## Eicosenoic acid

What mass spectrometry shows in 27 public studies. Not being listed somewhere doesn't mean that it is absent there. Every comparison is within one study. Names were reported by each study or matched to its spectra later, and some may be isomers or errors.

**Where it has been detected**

feces (Homo sapiens): 4 studies
blood serum (Homo sapiens): 2 studies
blood plasma (Homo sapiens): 2 studies
cecal contents (Mus musculus): 2 studies
feces (microbial community with Homo sapiens): 2 studies
Abram cells (Canis lupus familiaris): 1 study
Angus cells (Canis lupus familiaris): 1 study
CML10C2 cells (Canis lupus familiaris): 1 study
CML6M cells (Canis lupus familiaris): 1 study
CMT12 cells (Canis lupus familiaris): 1 study
CMT27 cells (Canis lupus familiaris): 1 study
DH82 cells (Canis lupus familiaris): 1 study
Den-HSA cells (Canis lupus familiaris): 1 study
Gracie cells (Canis lupus familiaris): 1 study
OS24 cells (Canis lupus familiaris): 1 study
OSA8 cells (Canis lupus familiaris): 1 study
larva (Danio rerio): 1 study
head (Drosophila melanogaster): 1 study
cultured cells (Eggerthella lenta): 1 study
fruit (Eriobotrya japonica): 1 study
cultured cells (Fusobacterium nucleatum): 1 study
fibroblasts (Homo sapiens): 1 study
thyroid (Homo sapiens): 1 study
rectal tumor (Homo sapiens): 1 study
red blood cells (Homo sapiens): 1 study
red blood cells (Homo sapiens with Babesia divergens): 1 study
skeletal muscle (Mus musculus): 1 study
soft tissue sarcoma (Mus musculus): 1 study
liver (Mus musculus): 1 study
bone marrow-derived macrophages (Mus musculus): 1 study
cecal contents (Mus musculus with Tritrichomonas musculis): 1 study
feces (Mus musculus): 1 study
blood plasma (Mus musculus): 1 study
fruit (Prunus armeniaca): 1 study
stool culture (microbial community): 1 study

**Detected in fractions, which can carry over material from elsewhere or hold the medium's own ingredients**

frontal cortex, extracellular vesicles (Homo sapiens): 1 study

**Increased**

bone marrow-derived macrophages from mice, cultured with L929-conditioned medium; LPS priming and ATP stimulation vs untreated: 22-fold (n=4)
anaerobic liquid cultures of Eggerthella lenta (cells and medium); 48 h vs 6 h of growth in CHG-R medium: 1.8-fold (n=3)
anaerobic liquid cultures of Eggerthella lenta (cells and medium); 48 h vs 6 h of growth in Mega-R medium: 5-fold (n=3)
anaerobic liquid cultures of Fusobacterium nucleatum (cells and medium); 48 h vs 6 h of growth in CHG medium: 1.7-fold (n=3)
anaerobic liquid cultures of Fusobacterium nucleatum (cells and medium); 48 h vs 6 h of growth in Mega medium: 1.8-fold (n=3)
oncocytic (Hürthle cell) thyroid tumor tissue from people vs normal thyroid tissue from people; Hürthle cell tumor vs normal thyroid: 4.1-fold (n=18)

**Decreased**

blood plasma of male F344 Pirc rats; EPA-FFA vs control diet: 2.1-fold (n=7)
blood plasma of male F344 Pirc rats; low-dose TP-252 vs control diet: 1.8-fold (n=7)
blood plasma of male F344 Pirc rats; high-dose TP-252 vs control diet: 3.5-fold (n=7)
blood plasma of male F344 Pirc rats; high-dose TP-252 plus naproxen vs control diet: 2.3-fold (n=7)
bone marrow-derived macrophages from mice, cultured with L929-conditioned medium; JX06 vs no JX06, both LPS-primed and ATP-stimulated: 1.6-fold (n=4)
feces of adult C57BL/6 mice; specific-pathogen-free microbiota vs germ-free: 1.6-fold (n=6)